Regulator of G protein signaling 10 (RGS10) in Sus scrofa [A0A287A104]

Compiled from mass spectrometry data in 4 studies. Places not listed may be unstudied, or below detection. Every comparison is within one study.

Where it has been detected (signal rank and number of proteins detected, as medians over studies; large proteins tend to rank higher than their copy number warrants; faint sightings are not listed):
peripheral blood mononuclear cells	no. 1600 of 2800 (1 study)
lung	no. 2600 of 6100 (1 study)
distal colon	no. 2200 of 3200 (1 study)

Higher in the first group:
skeletal muscle (tibialis cranialis) of 3.5-month-old pigs | Duchenne muscular dystrophy model (DMD exon 52 deletion) vs wild type | quantified only in DMD (n=3)